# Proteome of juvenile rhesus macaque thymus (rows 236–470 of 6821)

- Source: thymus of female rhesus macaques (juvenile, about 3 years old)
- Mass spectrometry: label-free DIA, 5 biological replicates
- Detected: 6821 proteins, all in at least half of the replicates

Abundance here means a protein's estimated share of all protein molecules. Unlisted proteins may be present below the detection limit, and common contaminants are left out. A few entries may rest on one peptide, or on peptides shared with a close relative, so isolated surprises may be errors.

236. HNRNPF – Heterogeneous nuclear ribonucleoprotein F [F6UEF5]; 0.034%
237. LBR – Delta(14)-sterol reductase LBR [F7EBC6]; 0.034%
238. DHX9 – ATP-dependent RNA helicase A [F6W5Y4]; 0.034%
239. HNRNPL – Heteroous nuclear ribonucleoprotein L [F7AN89]; 0.033%
240. CCT3 – T-complex protein 1 subunit gamma [G7MDZ6]; 0.033%
241. SEPTIN6 – Septin [F6TJ60]; 0.033%
242. ADA – Adenosine deaminase [F7AJ20]; 0.033%
243. GPI – Glucose-6-phosphate isomerase [F6TLQ6]; 0.033%
244. MYL12A – Myosin light chain 12B [F6RFU8]; 0.033%
245. CLIC1 – Chloride intracellular channel protein [H9EMZ8]; 0.033%
246. ILF2 – Interleukin enhancer-binding factor 2 [F7HGD2]; 0.032%
247. HSPA5 – Endoplasmic reticulum chaperone BIP [F7C3R1]; 0.032%
248. F7G304; 0.032%
249. NDUFA4 – Cytochrome c oxidase subunit NDUFA4 [G7MLT0]; 0.032%
250. SNRPD2 – Small nuclear ribonucleoprotein Sm D2 [G7NMY8]; 0.032%
251. RPL29 – 60S ribosomal protein L29 [F6QGB0]; 0.032%
252. RAB1B – small monomeric GTPase [H9EQD3]; 0.031%
253. A0A1D5QR26; 0.031%
254. EGK_03076 – Xaa-Pro aminopeptidase 3 [G7N3X9]; 0.031%
255. ALDH2 – aldehyde dehydrogenase (NAD(+)) [F6USB4]; 0.031%
256. AKR1E2 – 1,5-anhydro-D-fructose reductase [H9F4V2]; 0.031%
257. KHSRP – Far upstream element-binding protein 2 [H9FCF0]; 0.031%
258. BANF1 – Barrier-to-autointegration factor [F6T830]; 0.031%
259. SATB1 – DNA-binding protein SATB [I2CY91]; 0.03%
260. ACAT1 – Acetyl-CoA acetyltransferase, mitochondrial [F6XC62]; 0.03%
261. A0A1D5QA62; 0.03%
262. XRCC6 – X-ray repair cross-complementing protein 6 [H9ET71]; 0.03%
263. LOC115945174 – Histone H3 [F7BRX2]; 0.03%
264. EGK_06100 – Scaffold-attachment factor A2 [G7NCS8]; 0.03%
265. SLC25A6 – ADP/ATP translocase [H9EM10]; 0.029%
266. HNRNPH3 – Heterogeneous nuclear ribonucleoprotein H3 isoform a [F6Y030]; 0.029%
267. A0A1D5Q0T7; 0.029%
268. NASP – Nuclear autoantigenic sperm protein [F7F508]; 0.029%
269. EIF5A – Eukaryotic translation initiation factor 5A [A0A1D5Q0G5]; 0.029%
270. RPL12 – Large ribosomal subunit protein uL11 [F7AD35]; 0.029%
271. CAPZB – F-actin-capping protein subunit beta [H9EPH4]; 0.029%
272. F7EU16; 0.029%
273. GNB2 – Guanine nucleotide-binding protein G(I)/G(S)/G(T) subunit beta-2 [H9FT58]; 0.028%
274. F7G702; 0.028%
275. LAP3 – Cytosol aminopeptidase [F6TQJ2]; 0.028%
276. PRELP – Prolargin [F7FA61]; 0.028%
277. LMNB2 – Lamin-B2 [F6R7X5]; 0.028%
278. F7FFN3; 0.028%
279. F7HJS5; 0.028%
280. F7GMK4 – Ig-like domain-containing protein; 0.028%
281. ACSL1 – Long-chain-fatty-acid--CoA ligase [G7MSE1]; 0.027%
282. F6WA43 – Uncharacterized protein; 0.027%
283. ETFA – Electron transfer flavoprotein subunit alpha [F7GP40]; 0.027%
284. PYCR3 – Elongation factor 1-delta [F7GRR3]; 0.027%
285. A0A1D5QEU0; 0.027%
286. F7G7E5; 0.027%
287. CDC42 – Cell division control protein 42 homolog [F7FVX9]; 0.026%
288. TBC1D22A – TBC1 domain family member 22A [A0A1D5QKI7]; 0.026%
289. LOC720791 – Ribonuclease inhibitor [F7CA88]; 0.026%
290. A0A1D5Q5N4; 0.026%
291. A0A1D5QN20; 0.026%
292. MYH11 – Myosin-11 [A0A1D5R6W0]; 0.026%
293. ELAVL1 – ELAV-like protein [F7HS28]; 0.026%
294. EGK_07808 – IF rod domain-containing protein [G7NGD7]; 0.026%
295. F7HUG3; 0.026%
296. FKBP5 – peptidylprolyl isomerase [G7MRT5]; 0.026%
297. AKR1B10 – Aldo-keto reductase family 1 member B10 [H9Z1Q8]; 0.026%
298. MAP4K1 – Mitogen-activated protein kinase kinase kinase kinase [A0A1D5R952]; 0.026%
299. ATP6 – ATP synthase subunit a [A0A088CFX3]; 0.026%, detected in 4 of 5
300. GNAI2 – Guanine nucleotide-binding protein G(i) subunit alpha-2 [H9FAQ5]; 0.025%
301. CAPG – Macrophage-capping protein [G7NAI4]; 0.025%
302. SEPTIN9 – Septin 9 [G7NGZ3]; 0.025%
303. ARF1 – ADP-ribosylation factor [F7H235]; 0.025%
304. A0A1D5QS65; 0.025%
305. NACA – Nascent polypeptide associated complex subunit alpha [A0A1D5QEZ4]; 0.025%
306. C14H11orf91 – CD59 glycoprotein [A0A1D5RK97]; 0.025%
307. PTPRC – Receptor-type tyrosine-protein phosphatase C [A0A1D5Q7H1]; 0.025%
308. A0A1D5RBE4; 0.025%
309. RPN1 – Dolichyl-diphosphooligosaccharide--protein glycosyltransferase subunit 1 [F7HFE5]; 0.025%
310. A0A1D5R456; 0.025%
311. RPL6 – 60S ribosomal protein L6 [F6WKH0]; 0.025%
312. ELOA – Large ribosomal subunit protein uL5 [A0A1D5Q6E7]; 0.025%
313. A0A1D5QWZ3; 0.024%
314. G7N6Y5 – Glycerol-3-phosphate dehydrogenase [NAD(+)]; 0.024%
315. RPS16 – Small ribosomal subunit protein uS9 [F6T928]; 0.024%
316. VDAC3 – Non-selective voltage-gated ion channel VDAC3 [H9EMH4]; 0.024%
317. SDHA – Succinate dehydrogenase [ubiquinone] flavoprotein subunit, mitochondrial [H9ETF9]; 0.024%
318. CSPG4 – Chondroitin sulfate proteoglycan 4 [F7GL19]; 0.024%
319. A0A1D5R3V0; 0.024%
320. HSPA1B – Heat shock 70 kDa protein 1A/1B [G7MRK7]; 0.024%
321. UQCRC2 – Ubiquinol-cytochrome c reductase core protein II [F6QWF3]; 0.024%
322. MT2A – Metallothionein [G7NPC6]; 0.024%
323. I2CYD2; 0.024%
324. FBL – Fibrillarin [A0A1D5RDW4]; 0.024%
325. PSMA4 – Proteasome subunit alpha type [A0A1D5QLV9]; 0.023%
326. Mamu-A4 – MHC class 1 protein [A0A0P1L5I8]; 0.023%
327. I2CTI4; 0.023%
328. EGK_20210 – Enoyl-CoA hydratase, mitochondrial [G7N1G5]; 0.023%
329. A0A1D5R005; 0.023%
330. F6ZCC4; 0.023%
331. STIP1 – Stress-induced-phosphoprotein 1 [H9FP55]; 0.023%
332. NDUFS1 – NADH-ubiquinone oxidoreductase 75 kDa subunit, mitochondrial [A0A1D5Q8E8]; 0.023%
333. CKB – Creatine kinase B-type [A0A1D5RHN0]; 0.023%
334. GCN1 – 60S acidic ribosomal protein P0 [F7HRN7]; 0.023%
335. LOC706087 – 40S ribosomal protein S12 [F7HDP3]; 0.023%
336. PPIB – Peptidyl-prolyl cis-trans isomerase [F7HFK5]; 0.023%
337. RCC2 – Protein RCC2 [H9ZB97]; 0.023%
338. GDI2 – Rab GDP dissociation inhibitor [F6XQP2]; 0.023%
339. MTHFD1 – C-1-tetrahydrofolate synthase, cytoplasmic [A0A1D5QF17]; 0.023%
340. AHNAK – AHNAK nucleoprotein [F6S2X3]; 0.023%
341. A0A1D5Q690; 0.023%
342. PSMA1 – Proteasome subunit alpha type [F6XNK5]; 0.023%
343. COL4A2 – Collagen type IV alpha 2 chain [F6X897]; 0.023%
344. TLN1 – Talin 1 [F7HL22]; 0.023%
345. ST13 – ST13 Hsp70 interacting protein [F6T7N7]; 0.022%
346. A0A1D5RDJ3; 0.022%
347. EGK_05014 – Low molecular weight phosphotyrosine protein phosphatase [G7NB71]; 0.022%
348. SNRPB – Small nuclear ribonucleoprotein-associated protein [A0A1D5Q2L1]; 0.022%
349. SUCLG1 – Succinate--CoA ligase [ADP/GDP-forming] subunit alpha, mitochondrial [G7NAH3]; 0.022%
350. TRIM28 – Transcription intermediary factor 1-beta [F7G9W9]; 0.022%
351. SUB1 – Activated RNA polymerase II transcriptional coactivator p15 [F7AF44]; 0.022%
352. PA2G4 – Proliferation-associated protein 2G4 [I0FGA6]; 0.022%
353. GSTM5 – Glutathione S-transferase [F7HNH7]; 0.022%
354. EEF1B2 – Elongation factor 1-beta [I0FGN5]; 0.022%
355. EGK_03906 – small monomeric GTPase [G7N7L2]; 0.022%
356. S100A11 – Protein S100 [F7GN53]; 0.022%
357. EGK_00474 – RRM domain-containing protein [G7MI10]; 0.022%
358. KRT19 – Keratin, type I cytoskeletal 19 [F7A635]; 0.022%
359. A0A1D5QRL3; 0.022%
360. CLTC – Clathrin heavy chain [A0A1D5R8V0]; 0.022%
361. CSTB – Cystatin-B [F7DLR1]; 0.022%
362. ANP32B – Acidic leucine-rich nuclear phosphoprotein 32 family member [A0A1D5Q4B1]; 0.022%
363. CD38 – ADP-ribosyl cyclase/cyclic ADP-ribose hydrolase 1 [F6QEE7]; 0.022%
364. AKR1B1 – aldose reductase [G7MME8]; 0.022%
365. HNRNPLL – Heteroous nuclear ribonucleoprotein L like [A0A1D5RFB5]; 0.022%
366. SRP9 – Signal recognition particle 9 kDa protein [G7MEF6]; 0.022%
367. RAB35 – Ras-related protein Rab-35 [H9EPF1]; 0.022%
368. CYB5A – Cytochrome b5 [A0A1D5Q2B7]; 0.021%
369. SNRPD3 – Small nuclear ribonucleoprotein Sm D3 [F6X983]; 0.021%
370. F7D7L3 – Ig-like domain-containing protein; 0.021%
371. ANXA11 – Annexin [F7G8I3]; 0.021%
372. A0A1D5QT60; 0.021%
373. A0A1D5RIK8; 0.021%
374. UQCRQ – Cytochrome b-c1 complex subunit 8 [F6RLW7]; 0.021%
375. ESD – S-formylglutathione hydrolase [F6Z3Y0]; 0.021%
376. EGK_00189 – phosphopyruvate hydratase [G7MGS1]; 0.021%
377. EGK_18625 – Ig-like domain-containing protein [G7MWV9]; 0.021%
378. RAB7A – Ras-related protein Rab-7a [G7N7V5]; 0.021%
379. F7GF13; 0.021%
380. F6S4I0; 0.021%
381. DLD – Dihydrolipoyl dehydrogenase [A0A1D5Q7R9]; 0.021%
382. A0A1D5QFW7; 0.021%
383. CCT4 – T-complex protein 1 subunit delta [A0A1D5R5Z4]; 0.02%
384. F1D890 – Anti-quaternary epitope monoclonal antibody light chain; 0.02%
385. EGK_18628 – Ig-like domain-containing protein [G7MWW2]; 0.02%
386. EGK_10595 – ADF-H domain-containing protein [G7NNK6]; 0.02%
387. EGK_01775 – BED-type domain-containing protein [G7MEV8]; 0.02%
388. RPLP1 – Large ribosomal subunit protein P1 [F6TQ53]; 0.02%
389. Mamu-DRA1 – MHC class II antigen [B3KYU0]; 0.02%
390. GOT2 – Aspartate aminotransferase [H9FT65]; 0.02%
391. A0A1D5R3Q2; 0.02%
392. EGK_07308 – Protein SET [G7NFR8]; 0.02%
393. FAU – FAU ubiquitin like and ribosomal protein S30 fusion [F6ZWF5]; 0.02%
394. ERP29 – Endoplasmic reticulum resident protein 29 [F6QVU7]; 0.02%
395. RALY – RALY heteroous nuclear ribonucleoprotein [F7EG42]; 0.02%
396. FERMT3 – FERM domain containing kindlin 3 [F6T960]; 0.02%
397. TCP1 – T-complex protein 1 subunit alpha [F6T4X7]; 0.02%
398. BLVRA – Biliverdin reductase A [F7H4J1]; 0.019%
399. EGK_14778 – Small ribosomal subunit protein uS13 [G7MRP7]; 0.019%
400. EGK_05352 – C2H2-type domain-containing protein [G7NA44]; 0.019%
401. Mamu-B – MHC class I antigen [D5KRI9]; 0.019%
402. ANXA1 – Annexin [F7D2H1]; 0.019%
403. RBBP4 – RB binding protein 4, chromatin remodeling factor [A0A1D5RC03]; 0.019%
404. COX6C – Cytochrome c oxidase subunit 6C [F7HLV2]; 0.019%
405. RPL23 – Large ribosomal subunit protein uL14 [A0A1D5R3G7]; 0.019%
406. ALDH1A1 – aldehyde dehydrogenase (NAD(+)) [F6YY71]; 0.019%
407. RHOA – Ras homolog family member A [G7MIM5]; 0.019%
408. A0A1D5REY6; 0.019%
409. A0A1D5QZ96; 0.019%
410. A0A1D5QMI0; 0.019%
411. GNA13 – G protein subunit alpha 13 [H9EP41]; 0.019%
412. AKR1C1 – Aldo-keto reductase family 1 member C1 [H9FQN9]; 0.019%
413. LASP1 – LIM and SH3 domain protein 1 [F7CPT5]; 0.019%
414. A0A1D5QD84; 0.019%
415. ARPC3 – Actin-related protein 2/3 complex subunit 3 [F7H998]; 0.019%
416. RPS13 – Small ribosomal subunit protein uS15 [F6Y9M4]; 0.019%
417. RPL13 – 60S ribosomal protein L13 [F7ES75]; 0.019%
418. POLR3E – RNA polymerase III subunit E [A0A1D5Q4F2]; 0.019%
419. EGK_17229 – Calnexin [G7MUJ0]; 0.018%
420. MYL9 – Myosin light chain 9 [G7N4X7]; 0.018%
421. F6RIU8; 0.018%
422. Mamu-DPB1 – MHC class II antigen [A3F8W2]; 0.018%
423. RPS8 – 40S ribosomal protein S8 [F7DV33]; 0.018%
424. EGK_02692 – Actin-depolymerizing factor [G7N310]; 0.018%
425. F7H4H9; 0.018%
426. SFN – 14-3-3 protein sigma [G7MHX1]; 0.018%
427. LSM3 – U6 snRNA-associated Sm-like protein LSm3 [F7DGD8]; 0.018%
428. MYH14 – Myosin heavy chain 14 [F7BS31]; 0.018%
429. MATR3 – Matrin-3 [F7CYK2]; 0.018%
430. RPL7 – Large ribosomal subunit protein uL30 [F7DC09]; 0.018%
431. DONSON – ATP synthase peripheral stalk subunit OSCP, mitochondrial [F6S4N7]; 0.018%
432. F6VS17; 0.018%
433. PPP2R1A – Protein phosphatase 2 scaffold subunit Aalpha [F6RRV0]; 0.018%
434. EGK_14818 – Ribosomal protein [F7AMQ7]; 0.018%
435. EGK_11226 – Oxygen-dependent coproporphyrinogen-III oxidase, mitochondrial [G7MK07]; 0.018%
436. DBI – Acyl-CoA-binding protein [A0A1D5QD17]; 0.018%
437. U2AF2 – Splicing factor U2AF subunit [F6RZR0]; 0.018%
438. A0A1D5Q0B2; 0.018%
439. ASPN – Asporin [G7NF18]; 0.018%
440. A0A1D5QFN7; 0.018%
441. A0A1D5Q5N1; 0.017%
442. A0A1D5QKU6; 0.017%
443. RPL7A – 60S ribosomal protein L7a [F6ZCN6]; 0.017%
444. APMAP – Adipocyte plasma membrane-associated protein [G7N355]; 0.017%
445. HBA1 – Hemoglobin subunit alpha [I2CVH9]; 0.017%
446. F7GNS6; 0.017%
447. RPL10 – Ribosomal protein L10 [F7GKJ8]; 0.017%
448. SELENBP1 – Methanethiol oxidase [H9FCH1]; 0.017%
449. HBQ1 – Hemoglobin subunit theta 1 [A0A140TAV0]; 0.017%
450. F6Y7M3; 0.017%
451. TXN – Thioredoxin [F6RHG3]; 0.017%
452. RPL4 – Large ribosomal subunit protein uL4 [F7C322]; 0.017%
453. TINF2 – Magnesium-dependent phosphatase 1 [A0A1D5RB17]; 0.017%
454. A0A1D5QWN7; 0.017%
455. A0A1D5QBY1; 0.017%
456. A0A1D5QMZ9; 0.017%
457. DDOST – Dolichyl-diphosphooligosaccharide--protein glycosyltransferase 48 kDa subunit [A0A1D5QM14]; 0.017%
458. PHB2 – Prohibitin [H9FPI0]; 0.017%
459. OGDH – 2-oxoglutarate dehydrogenase complex component E1 [G7MLD3]; 0.017%
460. SUCLG2 – Succinate--CoA ligase [GDP-forming] subunit beta, mitochondrial [F6Y3Q6]; 0.017%
461. HNRNPA0 – Heterogeneous nuclear ribonucleoprotein A0 [F7HKT8]; 0.017%
462. ECI1 – Enoyl-CoA delta isomerase 1, mitochondrial [F6QGV0]; 0.017%
463. ARPC5 – Actin-related protein 2/3 complex subunit 5 [H9ETU5]; 0.016%
464. DDB1 – DNA damage-binding protein 1 [G7ND21]; 0.016%
465. P4HB – Protein disulfide-isomerase [H9FV20]; 0.016%
466. A0A1D5QL29; 0.016%
467. S100A10 – Protein S100-A10 [G7MDL9]; 0.016%
468. SDHB – Succinate dehydrogenase [ubiquinone] iron-sulfur subunit, mitochondrial [A0A1D5QLV3]; 0.016%
469. FAHD2A – Fumarylacetoacetate hydrolase domain containing 2A [H9FV51]; 0.016%
470. KHDRBS1 – KH domain-containing, RNA-binding, signal transduction-associated protein 1 [H9EMX6]; 0.016%